WD repeat domain 82 (WDR82) in Equus caballus [ENSECAP00000012143]

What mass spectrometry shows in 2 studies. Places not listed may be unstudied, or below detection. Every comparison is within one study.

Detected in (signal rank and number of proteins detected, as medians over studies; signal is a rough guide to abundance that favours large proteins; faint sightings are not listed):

left atrium | no. 1300 of 4500 (1 study)
right atrium | no. 1500 of 4800 (1 study)
right ventricle | no. 1500 of 4600 (1 study)
left ventricle | no. 1700 of 4500 (1 study)
superficial digital flexor tendon | no. 2300 of 4600 (1 study)
deep digital flexor tendon | no. 2200 of 3900 (1 study)
common digital extensor tendon | no. 2200 of 3800 (1 study)